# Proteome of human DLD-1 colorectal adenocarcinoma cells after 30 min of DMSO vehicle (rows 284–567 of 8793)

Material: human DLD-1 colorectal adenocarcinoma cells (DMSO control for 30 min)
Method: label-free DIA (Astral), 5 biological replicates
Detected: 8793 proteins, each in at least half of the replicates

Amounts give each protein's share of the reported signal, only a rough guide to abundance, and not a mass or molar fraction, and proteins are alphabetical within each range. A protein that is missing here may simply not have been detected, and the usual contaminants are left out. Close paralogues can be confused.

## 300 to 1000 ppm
symbol,name
ABCE1,ATP-binding cassette sub-family E member 1
ACAT1,"Acetyl-CoA acetyltransferase, mitochondrial"
ACLY,ATP-citrate synthase
ACTN1,Alpha-actinin-1
AHCY,Adenosylhomocysteinase
AHSA1,Activator of 90 kDa heat shock protein ATPase homolog 1
AIMP1,Aminoacyl tRNA synthase complex-interacting multifunctional protein 1
AK2,"Adenylate kinase 2, mitochondrial"
AKR1A1,Aldo-keto reductase family 1 member A1
ANP32E,Acidic leucine-rich nuclear phosphoprotein 32 family member E
ANXA3,Annexin A3
ARF4,ADP-ribosylation factor 4
ARPC1B,Actin-related protein 2/3 complex subunit 1B
ARPC5,Actin-related protein 2/3 complex subunit 5
ASNS,Asparagine synthetase [glutamine-hydrolyzing]
ASS1,Argininosuccinate synthase
ATIC,Bifunctional purine biosynthesis protein ATIC
ATOX1,Copper transport protein ATOX1
ATP1A1,Sodium/potassium-transporting ATPase subunit alpha-1
ATP1B3,Sodium/potassium-transporting ATPase subunit beta-3
ATP2A2,Sarcoplasmic/endoplasmic reticulum calcium ATPase 2
ATP5MF,"ATP synthase F(0) complex subunit f, mitochondrial"
BCCIP,BRCA2 and CDKN1A-interacting protein
BOLA2,BolA-like protein 2
BSG,Basigin
BTF3,Transcription factor BTF3
CACYBP,Calcyclin-binding protein
CAP1,Adenylyl cyclase-associated protein 1
CAPN1,Calpain-1 catalytic subunit
CAPNS1,Calpain small subunit 1
CAPRIN1,Caprin-1
CAPZA1,F-actin-capping protein subunit alpha-1
CAPZB,F-actin-capping protein subunit beta
CARHSP1,Calcium-regulated heat-stable protein 1
CBR1,Carbonyl reductase [NADPH] 1
CBX3,Chromobox protein homolog 3
CCDC43,Coiled-coil domain-containing protein 43
CD9,CD9 antigen
CDH1,Cadherin-1
CLIC4,Chloride intracellular channel protein 4
CLTA,Clathrin light chain A
CNBP,CCHC-type zinc finger nucleic acid binding protein
CNDP2,Cytosolic non-specific dipeptidase
CNN3,Calponin-3
COX4I1,"Cytochrome c oxidase subunit 4 isoform 1, mitochondrial"
CSE1L,Exportin-2
CSNK2B,Casein kinase II subunit beta
CYB5B,Cytochrome b5 type B
CYCS,Cytochrome c
DARS1,"Aspartate--tRNA ligase, cytoplasmic"
DDOST,Dolichyl-diphosphooligosaccharide--protein glycosyltransferase 48 kDa subunit
DDT,D-dopachrome decarboxylase
DDX1,ATP-dependent RNA helicase DDX1
DDX17,Probable ATP-dependent RNA helicase DDX17
DDX21,Nucleolar RNA helicase 2
DDX27,Probable ATP-dependent RNA helicase DDX27
DDX3X,ATP-dependent RNA helicase DDX3X
DHX9,ATP-dependent RNA helicase A
DNAJB11,DnaJ homolog subfamily B member 11
DPYSL2,Dihydropyrimidinase-related protein 2
DSTN,Destrin
DUT,"Deoxyuridine 5'-triphosphate nucleotidohydrolase, mitochondrial"
DYNLL1,"Dynein light chain 1, cytoplasmic"
EBP,"3-beta-hydroxysteroid-Delta(8),Delta(7)-isomerase"
ECHS1,"Enoyl-CoA hydratase, mitochondrial"
ECI1,"Enoyl-CoA delta isomerase 1, mitochondrial"
EIF1AY,"Eukaryotic translation initiation factor 1A, Y-chromosomal"
EIF1B,Eukaryotic translation initiation factor 1b
EIF2S2,Eukaryotic translation initiation factor 2 subunit 2
EIF3B,Eukaryotic translation initiation factor 3 subunit B
EIF3H,Eukaryotic translation initiation factor 3 subunit H
EIF3I,Eukaryotic translation initiation factor 3 subunit I
EIF3M,Eukaryotic translation initiation factor 3 subunit M
EIF4A2,Eukaryotic initiation factor 4A-II
EIF4H,Eukaryotic translation initiation factor 4H
EIF6,Eukaryotic translation initiation factor 6
ELOC,Elongin-C
ENOPH1,Enolase-phosphatase E1
EPHX1,Epoxide hydrolase 1
ERH,Enhancer of rudimentary homolog
ERO1A,ERO1-like protein alpha
ERP29,Endoplasmic reticulum resident protein 29
EWSR1,RNA-binding protein EWS
FAU,Ubiquitin-like FUBI-ribosomal protein eS30 fusion protein
FBL,rRNA 2'-O-methyltransferase fibrillarin
FEN1,Flap endonuclease 1
FH,"Fumarate hydratase, mitochondrial"
FKBP1A,Peptidyl-prolyl cis-trans isomerase FKBP1A
FKBP3,Peptidyl-prolyl cis-trans isomerase FKBP3
FKBP4,Peptidyl-prolyl cis-trans isomerase FKBP4
G3BP1,Ras GTPase-activating protein-binding protein 1
G3BP2,Ras GTPase-activating protein-binding protein 2
GART,Trifunctional purine biosynthetic protein adenosine-3
GDI2,Rab GDP dissociation inhibitor beta
GFPT1,Glutamine--fructose-6-phosphate aminotransferase [isomerizing] 1
GOT1,"Aspartate aminotransferase, cytoplasmic"
GOT2,"Aspartate aminotransferase, mitochondrial"
GRHPR,Glyoxylate reductase/hydroxypyruvate reductase
GSPT2,Eukaryotic peptide chain release factor GTP-binding subunit ERF3B
GSS,Glutathione synthetase
GSTO1,Glutathione S-transferase omega-1
H1-5,Histone H1.5
H3-7,Histone H3-7
HDGF,Hepatoma-derived growth factor
HINT2,Adenosine 5'-monophosphoramidase HINT2
HNRNPUL2,Heterogeneous nuclear ribonucleoprotein U-like protein 2
HPRT1,Hypoxanthine-guanine phosphoribosyltransferase
HSD17B10,3-hydroxyacyl-CoA dehydrogenase type-2
HSD17B12,Very-long-chain 3-oxoacyl-CoA reductase
HSPA4,Heat shock 70 kDa protein 4
HSPH1,Heat shock protein 105 kDa
HYPK,Huntingtin-interacting protein K
IDI1,Isopentenyl-diphosphate Delta-isomerase 1
ILF3,Interleukin enhancer-binding factor 3
IMPDH2,Inosine-5'-monophosphate dehydrogenase 2
IPO5,Importin-5
IPO7,Importin-7
IQGAP1,Ras GTPase-activating-like protein IQGAP1
JPT1,Jupiter microtubule associated homolog 1
JUP,Junction plakoglobin
KHSRP,Far upstream element-binding protein 2
LAP3,Cytosol aminopeptidase
LASP1,LIM and SH3 domain protein 1
LGALS1,Galectin-1
LMAN1,Protein ERGIC-53
LMAN2,Vesicular integral-membrane protein VIP36
LMNB1,Lamin-B1
LRPPRC,"Leucine-rich PPR motif-containing protein, mitochondrial"
MANF,Mesencephalic astrocyte-derived neurotrophic factor
MAP4,Microtubule-associated protein 4
MAPRE1,Microtubule-associated protein RP/EB family member 1
MAT2A,S-adenosylmethionine synthase isoform type-2
MT-CO2,Cytochrome c oxidase subunit 2
MT2A,Metallothionein-2
MTAP,S-methyl-5'-thioadenosine phosphorylase
MTHFD1,"C-1-tetrahydrofolate synthase, cytoplasmic"
MTPN,Myotrophin
MYL9,Myosin regulatory light polypeptide 9
MYO1B,Unconventional myosin-Ib
NAMPT,Nicotinamide phosphoribosyltransferase
NARS1,"Asparagine--tRNA ligase, cytoplasmic"
NASP,Nuclear autoantigenic sperm protein
NOLC1,Nucleolar and coiled-body phosphoprotein 1
NONO,Non-POU domain-containing octamer-binding protein
NUDT5,ADP-sugar pyrophosphatase
OAT,"Ornithine aminotransferase, mitochondrial"
OLA1,Obg-like ATPase 1
PAFAH1B2,Platelet-activating factor acetylhydrolase IB subunit alpha2
PARN,Poly(A)-specific ribonuclease PARN
PARP1,Poly [ADP-ribose] polymerase 1
PCBP2,Poly(rC)-binding protein 2
PDCD5,Programmed cell death protein 5
PDLIM1,PDZ and LIM domain protein 1
PGRMC1,Membrane-associated progesterone receptor component 1
PHB2,Prohibitin-2
PLEC,Plectin
PLIN3,Perilipin-3
PLP2,Proteolipid protein 2
PPP1CA,Serine/threonine-protein phosphatase PP1-alpha catalytic subunit
PPP1CB,Serine/threonine-protein phosphatase PP1-beta catalytic subunit
PPP1R14B,Protein phosphatase 1 regulatory subunit 14B
PRKCSH,Glucosidase 2 subunit beta
PRKDC,DNA-dependent protein kinase catalytic subunit
PRMT1,Protein arginine N-methyltransferase 1
PSIP1,PC4 and SFRS1-interacting protein
PSMA3,Proteasome subunit alpha type-3
PSMB1,Proteasome subunit beta type-1
PSMB2,Proteasome subunit beta type-2
PSMB4,Proteasome subunit beta type-4
PSMC1,26S proteasome regulatory subunit 4
PSMD13,26S proteasome non-ATPase regulatory subunit 13
PSMD2,26S proteasome non-ATPase regulatory subunit 2
PSMD7,26S proteasome non-ATPase regulatory subunit 7
PSME1,Proteasome activator complex subunit 1
PTMA,Prothymosin alpha
PYCR1,"Pyrroline-5-carboxylate reductase 1, mitochondrial"
RAB10,Ras-related protein Rab-10
RAB7A,Ras-related protein Rab-7a
RAP1B,Ras-related protein Rap-1b
RBBP7,Histone-binding protein RBBP7
RBM3,RNA-binding protein 3
RBM8A,RNA-binding protein 8A
RBMX,"RNA-binding motif protein, X chromosome"
RCN1,Reticulocalbin-1
RHOC,Rho-related GTP-binding protein RhoC
RPL13A,Large ribosomal subunit protein uL13
RPL18A,Large ribosomal subunit protein eL20
RPL22,Large ribosomal subunit protein eL22
RPL22L1,Ribosomal protein eL22-like
RPL23,Large ribosomal subunit protein uL14
RPL27,Large ribosomal subunit protein eL27
RPL28,Large ribosomal subunit protein eL28
RPL29,Large ribosomal subunit protein eL29
RPL30,Large ribosomal subunit protein eL30
RPL34,Large ribosomal subunit protein eL34
RPL35,Large ribosomal subunit protein uL29
RPL35A,Large ribosomal subunit protein eL33
RPL36,Large ribosomal subunit protein eL36
RPL38,Large ribosomal subunit protein eL38
RPN1,Dolichyl-diphosphooligosaccharide--protein glycosyltransferase subunit 1
RPN2,Dolichyl-diphosphooligosaccharide--protein glycosyltransferase subunit 2
RPS14,Small ribosomal subunit protein uS11
RPS15,Small ribosomal subunit protein uS19
RPS16,Small ribosomal subunit protein uS9
RTCB,RNA-splicing ligase RtcB homolog
RTN3,Reticulon-3
RTN4,Reticulon-4
RTRAF,"RNA transcription, translation and transport factor protein"
S100A16,Protein S100-A16
SEC61B,Protein transport protein Sec61 subunit beta
SERPINB1,Leukocyte elastase inhibitor
SH3BGRL3,SH3 domain-binding glutamic acid-rich-like protein 3
SHMT2,"Serine hydroxymethyltransferase, mitochondrial"
SKP1,S-phase kinase-associated protein 1
SLC16A1,Monocarboxylate transporter 1
SLC25A3,Solute carrier family 25 member 3
SLC25A5,ADP/ATP translocase 2
SLC2A1,"Solute carrier family 2, facilitated glucose transporter member 1"
SLC2A3,"Solute carrier family 2, facilitated glucose transporter member 3"
SLIRP,"SRA stem-loop-interacting RNA-binding protein, mitochondrial"
SND1,Staphylococcal nuclease domain-containing protein 1
SNRPB,Small nuclear ribonucleoprotein-associated proteins B and B'
SNRPE,Small nuclear ribonucleoprotein E
SNU13,NHP2-like protein 1
SQSTM1,Sequestosome-1
SRP14,Signal recognition particle 14 kDa protein
SRP9,Signal recognition particle 9 kDa protein
SRSF1,Serine/arginine-rich splicing factor 1
SSBP1,"Single-stranded DNA-binding protein, mitochondrial"
SSR1,Translocon-associated protein subunit alpha
SSR4,Translocon-associated protein subunit delta
SSRP1,FACT complex subunit SSRP1
SUB1,Activated RNA polymerase II transcriptional coactivator p15
SUMO2,Small ubiquitin-related modifier 2
SUPT16H,FACT complex subunit SPT16
SURF4,Surfeit locus protein 4
TAGLN2,Transgelin-2
TARDBP,TAR DNA-binding protein 43
TARS1,"Threonine--tRNA ligase 1, cytoplasmic"
TBCA,Tubulin-specific chaperone A
TES,Testin
TFRC,Transferrin receptor protein 1
THRAP3,Thyroid hormone receptor-associated protein 3
TLN1,Talin-1
TMED10,Transmembrane emp24 domain-containing protein 10
TMED9,Transmembrane emp24 domain-containing protein 9
TMPO,"Lamina-associated polypeptide 2, isoform alpha"
TMX1,Thioredoxin-related transmembrane protein 1
TPM1,Tropomyosin alpha-1 chain
TPM3,Tropomyosin alpha-3 chain
TRA2B,Transformer-2 protein homolog beta
TRIM28,Transcription intermediary factor 1-beta
TSN,Translin
TUT4,Terminal uridylyltransferase 4
TXNDC17,Thioredoxin domain-containing protein 17
U2AF1,Splicing factor U2AF 35 kDa subunit
U2AF2,Splicing factor U2AF 65 kDa subunit
UBE2D3,Ubiquitin-conjugating enzyme E2 D3
UBE2L3,Ubiquitin-conjugating enzyme E2 L3
UBE2N,Ubiquitin-conjugating enzyme E2 N
UBE2V1,Ubiquitin-conjugating enzyme E2 variant 1
UGDH,UDP-glucose 6-dehydrogenase
UQCRC1,"Cytochrome b-c1 complex subunit 1, mitochondrial"
UQCRC2,"Cytochrome b-c1 complex subunit 2, mitochondrial"
USP14,Ubiquitin carboxyl-terminal hydrolase 14
VAPA,Vesicle-associated membrane protein-associated protein A
VCL,Vinculin
VDAC2,Non-selective voltage-gated ion channel VDAC2
WDR1,WD repeat-containing protein 1
XPO1,Exportin-1
YARS1,"Tyrosine--tRNA ligase, cytoplasmic"
YWHAH,14-3-3 protein eta

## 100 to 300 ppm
gene,protein
ANXA11,Annexin A11
APRT,Adenine phosphoribosyltransferase
ATP5F1C,"ATP synthase F(1) complex subunit gamma, mitochondrial"
CDC42,Cell division control protein 42 homolog
CRABP2,Cellular retinoic acid-binding protein 2
CTNNA1,Catenin alpha-1
CTPS1,CTP synthase 1
EFTUD2,116 kDa U5 small nuclear ribonucleoprotein component
FLNB,Filamin-B
FUBP1,Far upstream element-binding protein 1
PSMD4,26S proteasome non-ATPase regulatory subunit 4
VBP1,Prefoldin subunit 3